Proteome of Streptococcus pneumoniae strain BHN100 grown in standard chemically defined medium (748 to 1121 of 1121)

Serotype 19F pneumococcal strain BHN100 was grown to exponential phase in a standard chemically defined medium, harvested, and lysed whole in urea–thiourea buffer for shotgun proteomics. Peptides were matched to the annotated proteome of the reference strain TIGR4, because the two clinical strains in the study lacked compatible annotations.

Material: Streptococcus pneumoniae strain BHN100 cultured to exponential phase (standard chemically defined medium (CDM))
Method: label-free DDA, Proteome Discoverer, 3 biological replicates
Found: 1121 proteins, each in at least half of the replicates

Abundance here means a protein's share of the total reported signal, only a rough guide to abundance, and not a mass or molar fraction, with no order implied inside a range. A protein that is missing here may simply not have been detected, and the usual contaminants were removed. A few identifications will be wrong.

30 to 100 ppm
gene_or_accession	name
anotationx31	namex31
divIB	Cell division protein DivIB
flavoprotein	namex168
hrcA	Heat-inducible transcription repressor HrcA
htpX	Protease HtpX homolog
lytB	Putative endo-beta-N-acetylglucosaminidase
miaA	tRNA dimethylallyltransferase
msrAB2	Peptide methionine sulfoxide reductase MsrA/MsrB 2
murI	Glutamate racemase
nadK	NAD kinase
NrdH-redoxin	namex1155
pyrDB	Dihydroorotate dehydrogenase B (NAD(+)), catalytic subunit
recR	Recombination protein RecR
rexA	Exonuclease/helicase subunit RexA
rnhB	Ribonuclease HII
rnpA	Ribonuclease P protein component
rqcP	RQC P-site tRNA stabilizing factor
rsgA	Small ribosomal subunit biogenesis GTPase RsgA
sp_0006	transcription-repair coupling factor
SP_0083	DNA-binding response regulator
SP_0098	DUF4097 domain-containing protein
sp_0105	L-serine dehydratase, iron-sulfur-dependent subunit alpha
SP_0111	amino acid ABC transporter ATP-binding protein
SP_0112	amino acid ABC transporter substrate-binding protein
SP_0167	Uncharacterized protein
SP_0189	transcriptional regulator spx
SP_0197	dihydrofolate synthetase
sp_0253	glycerol dehydrogenase (EC:1.1.1.6)
sp_0330	sugar binding transcriptional regulator RegR
SP_0368	Endo-alpha-N-acetylgalactosaminidase
sp_0377	choline binding protein C
SP_0387	DNA-binding response regulator
SP_0409	Carboxymuconolactone decarboxylase-like domain-containing protein
SP_0481	DNA-directed RNA polymerase subunit delta
SP_0483	Putative ABC transporter ATP-binding protein SP_0483
sp_0604	sensor histidine kinase VncS
sp_0614	tributyrin esterase
SP_0619	Calcineurin-like phosphoesterase domain-containing protein
SP_0637	Membrane protein
SP_0638	ABC transporter, permease protein
SP_0647	PTS system transporter subunit IIC
SP_0661	DNA-binding response regulator
SP_0663	UPF0340 protein SP_0663
SP_0675	short chain dehydrogenase/reductase family oxidoreductase
sp_0750	branched-chain amino acid ABC transporter permease
sp_0765	DNA polymerase III subunit delta
SP_0767	Transcriptional regulator
SP_0795	PEP-utilizing enzymes family protein
SP_0841	Methyltransferase small domain-containing protein
SP_0848	sugar ABC transporter permease
sp_0875	lactose phosphotransferase system repressor
SP_0876	1-phosphofructokinase
sp_0920	carboxynorspermidine decarboxylase
SP_0946	S1 motif domain-containing protein
sp_1002	adhesion lipoprotein
SP_1012	Queuosine transporter QueT
SP_1045	Putative lipid kinase SP_1045
SP_1057	transcriptional regulator PlcR
SP_1067	cell division protein FtsW
SP_1096	CYTH domain-containing protein
sp_1202	DNA repair protein RecN
sp_1225	vicX protein
SP_1235	MutT/nudix family protein
SP_1246	Cof family protein
sp_1260	copper homeostasis protein CutC
sp_1273	licD1 protein
SP_1282	ABC transporter ATP-binding protein
SP_1288	UPF0122 protein SP_1288
SP_1325	Gfo/Idh/MocA family oxidoreductase
SP_1341	ABC transporter ATP-binding protein
sp_1367	licD3 protein
SP_1378	Methyltransferase
sp_1392	alpha-acetolactate decarboxylase
SP_1408	acyl-ACP thioesterase
SP_1409	coproporphyrinogen III oxidase
SP_1451	Cof family protein
SP_1522	Conserved domain protein
SP_1523	Snf2 family protein
SP_1524	class II aminotransferase
SP_1531	CsbD-like domain-containing protein
SP_1552	cation efflux family protein
sp_1590	conserved_hypothetical_protein
SP_1601	Pr6Pr family membrane protein
sp_1602	phnA protein
SP_1609	GTP cyclohydrolase 1 type 2 homolog
SP_1637	Calcineurin-like phosphoesterase domain-containing protein
SP_1638	iron-dependent transcriptional regulator
SP_1726	3-hydroxy-3-methylglutaryl-CoA reductase
SP_1731	Threonine/serine exporter-like N-terminal domain-containing protein
sp_1734	rRNA methyltransferase rsmB
sp_1736	primosome assembly protein PriA
SP_1743	Methyltransferase domain-containing protein
SP_1784	Peptidase M50 domain-containing protein
SP_1821	LacI family transcriptional regulator
SP_1838	glycosyl transferase family protein
SP_1862	SnoaL-like domain-containing protein
SP_1893	O-antigen ligase-related domain-containing protein
SP_1914	LiaF transmembrane domain-containing protein
SP_1969	type II DNA modification methyltransferase
SP_1987	ABC transporter ATP-binding protein
SP_1988	immunity protein
SP_1989	transcriptional regulator PlcR
sp_1990	primase-like protein
SP_2020	GntR family transcriptional regulator
SP_2045	DNA methylase adenine-specific domain-containing protein
SP_2067	glutamate--cysteine ligase
sp_2083	sensor histidine kinase PnpS
SP_2125	MIP18 family-like domain-containing protein
SP_2193	DNA-binding response regulator
sp_2222	CDP-diacylglycerol--glycerol-3-phosphate 3-phosphatidyltransferase
sp_2236	sensor histidine kinase ComD
SP_2240	spspoJ protein
sp_x1177	anotationx1177
sp_x1188	anotationx1188
sp_x1750	anotationx1750
sulD	Bifunctional folate synthesis protein
trmD	tRNA (guanine-N(1)-)-methyltransferase
trpC	Indole-3-glycerol phosphate synthase
udk	Uridine kinase
ung	Uracil-DNA glycosylase
uvrC	UvrABC system protein C
xseA	Exodeoxyribonuclease 7 large subunit
xseB	Exodeoxyribonuclease 7 small subunit

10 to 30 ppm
gene_or_accession	name
adcC	Zinc transport system ATP-binding protein AdcC
aguA	Putative agmatine deiminase
argR	Arginine repressor
aroE	Shikimate dehydrogenase (NADP(+))
ciaH	Sensor protein CiaH
coaA	Pantothenate kinase
coaE	Dephospho-CoA kinase
dpnD	Protein DpnD
dtd	D-aminoacyl-tRNA deacylase
endA	DNA-entry nuclease
fni	Isopentenyl-diphosphate delta-isomerase
glgB	1,4-alpha-glucan branching enzyme GlgB
glyA	Glycosyltransferase GlyA
lacA	Galactose-6-phosphate isomerase subunit LacA
lepB	Signal peptidase I
lgt	Phosphatidylglycerol--prolipoprotein diacylglyceryl transferase
malA	Maltodextrose utilization protein MalA
mraY	Phospho-N-acetylmuramoyl-pentapeptide-transferase
nanE2	Putative N-acetylmannosamine-6-phosphate 2-epimerase 2
potA	Spermidine/putrescine import ATP-binding protein PotA
pseudogene	namex89
pstS2	Phosphate-binding protein PstS 2
pvaA	Pneumococcal vaccine antigen A
pyrF	Orotidine 5'-phosphate decarboxylase
rnhC	Ribonuclease HIII
spx	Global transcriptional regulator Spx
SP_0010	Conserved domain protein
sp_0020	cytidine/deoxycytidylate deaminase
SP_0078	Trk family potassium uptake protein
SP_0084	sensor histidine kinase
SP_0102	glycosyl transferase family protein
SP_0107	LysM domain-containing protein
SP_0110	Bacteriocin immunity protein
SP_0127	Gcp-like domain-containing protein
SP_0145	Transporter, major facilitator family protein
SP_0153	Membrane protein
SP_0198	putatives Lipocalin
SP_0246	DeoR family transcriptional regulator
sp_0280	ribosomal small subunit pseudouridine synthase A
SP_0312	glycosyl hydrolase
sp_0335	cell division protein FtsL
SP_0338	ATP-dependent Clp protease ATP-binding subunit
sp_0391	choline binding protein F
SP_0412	ManO
SP_0473	ROK family protein
SP_0505	type I restriction-modification system subunit S
SP_0523	ABC transporter permease
SP_0555	Ribosomal protein L7A family
SP_0562	Hemerythrin HHE cation binding domain subfamily
SP_0571	cell filamentation protein Fic-like protein
SP_0577	PTS system beta-glucosides-specific transporter subunit IIABC
sp_0589	serine acetyltransferase
sp_0593	hypothetical protein
SP_0624	Uracil-DNA glycosylase-like domain-containing protein
SP_0659	surface-exposed thioredoxin-family lipoprotein 1
SP_0662	sensor histidine kinase
SP_0666	AB hydrolase-1 domain-containing protein
SP_0673	Cystathionine beta-lyase
SP_0707	ABC transporter ATP-binding protein
SP_0716	transcriptional regulator
SP_0731	Conserved domain protein
SP_0739	MerR family transcriptional regulator
SP_0743	TetR family transcriptional regulator
SP_0748	UPF0298 protein SP_0748
SP_0781	Uncharacterized protein
SP_0823	amino acid ABC transporter permease
SP_0873	Membrane protein
SP_0906	Type II restriction endonuclease DpnI
SP_0912	ABC transporter ATP-binding protein
sp_0916	lysine decarboxylase
sp_0933	pyrroline-5-carboxylate reductase
sp_0936	DNA polymerase III subunit delta' (EC:2.7.7.7)
SP_0939	DUF1706 domain-containing protein
SP_0950	acetyltransferase
sp_0977	tellurite resistance protein TehB
sp_0980	O-methyltransferase
SP_1004	Pneumococcal histidine triad protein E
sp_1021	HemK protein
SP_1035	iron-compound ABC transporter ATP-binding protein
SP_1040	resolvase family site-specific recombinase
SP_1062	ABC transporter ATP-binding protein
sp_1072	DNA primase
SP_1082	acetyltransferase
SP_1097	RelA/SpoT domain-containing protein
SP_1111	DUF2179 domain-containing protein
SP_1127	Uncharacterized protein
SP_1226	sensory box sensor histidine kinase
sp_1228	A/G-specific adenine glycosylase
SP_1236	acetyltransferase
SP_1237	acetyltransferase
SP_1240	CAAX prenyl protease 2/Lysostaphin resistance protein A-like domain-containing protein
SP_1272	polysaccharide biosynthesis protein
SP_1289	DUF1934 domain-containing protein
SP_1329	N-acetylneuraminate lyase
SP_1357	ABC transporter ATP-binding protein/permease
SP_1364	integral membrane protein
SP_1365	glycosyl transferase family protein
sp_1370	shikimate kinase
sp_1386	spermidine/putrescine ABC transporter spermidine/putrescine-binding protein
SP_1403	inositol monophosphatase
SP_1404	UPF0223 protein SP_1404
SP_1433	AraC family transcriptional regulator
SP_1448	Beta-lactamase-related domain-containing protein
SP_1537	General stress protein 13
SP_1545	Cell wall elongation regulator TseB-like domain-containing protein
SP_1547	UPF0246 protein SP_1547
SP_1575	DnaB/C C-terminal domain-containing protein
SP_1606	glycosyl transferase family protein
SP_1608	oxidoreductase, DadA family protein
SP_1633	DNA-binding response regulator
sp_1648	manganese ABC transporter ATP-binding protein
SP_1654	Uncharacterized protein
SP_1710	nitroreductase
SP_1712	Uncharacterized protein
sp_1725	sucrose operon repressor
SP_1751	magnesium/cobalt transporter CorA
SP_1754	Putative aromatic acid exporter C-terminal domain-containing protein
SP_1781	16S ribosomal RNA methyltransferase rsmE
SP_1909	short chain dehydrogenase/reductase family oxidoreductase
SP_1915	HTH LytTR-type domain-containing protein
SP_1974	acylphosphatase
SP_1982	Thiamine diphosphokinase
SP_2011	ribosomal large subunit pseudouridine synthase D
SP_2021	glycosyl hydrolase
SP_2023	PTS system transporter subunit IIB
SP_2027	MORN repeat protein
SP_2054	DNA binding protein
SP_2113	DUF2179 domain-containing protein
SP_2117	Brp/Blh family beta-carotene 15,15'-monooxygenase
SP_2128	transketolase
SP_2129	PTS system ascorbate-specific transporter subunit IIC
SP_2145	cell wall antigen
SP_2168	fucose operon repressor
SP_2225	Peptidase M16 C-terminal domain-containing protein
sp_x1194	anotationx1194
sp_x1229	anotationx1229
sp_x2283	anotationx2283
tdk	Thymidine kinase
yidC2	Membrane protein insertase YidC 2

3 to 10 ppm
id	protein
acpS	Holo-[acyl-carrier-protein] synthase
cpsB	Tyrosine-protein phosphatase CpsB
dltC	D-alanyl carrier protein
fsa	Probable fructose-6-phosphate aldolase
glpO	Alpha-glycerophosphate oxidase
gtfA	UDP-N-acetylglucosamine--peptide N-acetylglucosaminyltransferase GtfA subunit
lacC	Tagatose-6-phosphate kinase
malC	Maltodextrin transport system permease protein MalC
malD	Maltodextrin transport system permease protein MalD
metAA	Homoserine O-acetyltransferase
pdxT	Pyridoxal 5'-phosphate synthase subunit PdxT
pezA	Antitoxin PezA
rexB	Exonuclease/helicase subunit RexB
SP_0008	Cell division protein DivIC (FtsB)
sp_0048	phosphoribosylglycinamide formyltransferase (EC:2.1.2.2)
sp_0066	aldose 1-epimerase
SP_0144	CAAX prenyl protease 2/Lysostaphin resistance protein A-like domain-containing protein
SP_0156	DNA-binding response regulator
SP_0166	pyridoxal-dependent decarboxylase
sp_0199	cardiolipin synthetase
SP_0203	30S ribosomal protein S10
SP_0265	glycosyl hydrolase
SP_0319	ribose 5 phosphate isomerase
sp_0381	mevalonate kinase
sp_0383	phosphomevalonate kinase
SP_0486	RNA methyltransferase
SP_0580	acetyltransferase
SP_0628	HIT family protein
SP_0645	PTS system transporter subunit IIA
SP_0655	sodium/hydrogen exchanger family protein
sp_0722	transcriptional activator TenA
sp_0723	hypothetical protein
SP_0727	transcriptional repressor
sp_0751	branched-chain amino acid ABC transporter permease
SP_0796	ASCH domain-containing protein
SP_0866	DUF3272 domain-containing protein
SP_1001	amino acid permease
SP_1022	Sua5/YciO/YrdC family protein
SP_1061	protein kinase
SP_1157	voltage-gated chloride channel family protein
SP_1264	Conserved domain protein
sp_1279	endonuclease III
SP_1292	SAP domain-containing protein
SP_1344	Protein kinase domain-containing protein
SP_1358	ABC transporter ATP-binding protein/permease
SP_1450	platelet activating factor
SP_1519	acetyltransferase
SP_1520	acetyltransferase
SP_1612	Conserved domain protein
SP_1632	sensor histidine kinase
SP_1646	metallo-beta-lactamase superfamily protein
sp_1662	hypothetical protein
SP_1695	acetyl xylan esterase
SP_1704	ABC transporter ATP-binding protein
SP_1720	TVP38/TMEM64 family membrane protein
SP_1722	PTS system IIABC components
sp_1724	sucrose-6-phosphate hydrolase
SP_1774	transcriptional regulator
SP_1825	ABC transporter ATP-binding protein
sp_1854	galactose operon repressor
SP_1864	Bacteriocin immunity protein
SP_1870	iron ABC transporter permease
sp_1894	sucrose phosphorylase
SP_1901	Uncharacterized RNA methyltransferase SP_1901
SP_2000	DNA-binding response regulator
SP_2039	Uncharacterized protein
sp_2103	rRNA (guanine-N1-)-methyltransferase
SP_2127	transketolase, C-terminal subunit
SP_2146	alpha-L-fucosidase
SP_2192	sensor histidine kinase
SP_2196	ABC transporter ATP-binding protein
SP_2226	Uncharacterized protein
SP_2234	TetR family transcriptional regulator
sp_x1144	anotationx1144
tilS	tRNA(Ile)-lysidine synthase
tmcAL	tRNA(Met) cytidine acetate ligase
truA	tRNA pseudouridine synthase A
whiA	Probable cell division protein WhiA

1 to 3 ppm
gene_or_accession	description
rlmH	Ribosomal RNA large subunit methyltransferase H
SP_0061	PTS system transporter subunit IIB
sp_0378	choline binding protein J
sp_0508	type I restriction-modification system subunit S
SP_0606	oxidoreductase
SP_0667	choline-binding protein
SP_0887	type I restriction-modification system subunit S
SP_0987	Lysozyme
SP_0994	GP-PDE domain-containing protein
SP_1034	iron ABC transporter permease
SP_1063	ABC transporter permease
sp_1205	geranyltranstransferase
sp_1286	uracil permease
sp_1382	alpha-amylase (EC:3.2.1.1)
SP_1423	transcriptional repressor
SP_1634	Lipase
SP_1653	ABC transporter ATP-binding protein
SP_1705	Uncharacterized protein
SP_1856	MerR family transcriptional regulator
SP_1957	ABC transporter ATP-binding protein
SP_2063	LysM domain-containing protein
SP_2131	BglG family transcriptional regulator
SP_2231	ABC transporter permease
sp_x1689	anotationx1689

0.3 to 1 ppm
gene_or_accession	protein
gtfB	UDP-N-acetylglucosamine--peptide N-acetylglucosaminyltransferase stabilizing protein GtfB
rlmN	Probable dual-specificity RNA methyltransferase RlmN
SP_0119	MutT/nudix family protein
SP_1343	prolyl oligopeptidase
SP_1706	Uncharacterized protein
sp_2136	choline binding protein PcpA
strH	Beta-N-acetylhexosaminidase

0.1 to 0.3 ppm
gene	name
anotationx21	namex21
pyrK	Dihydroorotate dehydrogenase B (NAD(+)), electron transfer subunit

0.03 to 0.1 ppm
id	description
sp_1185	PTS system lactose-specific transporter subunit IIBC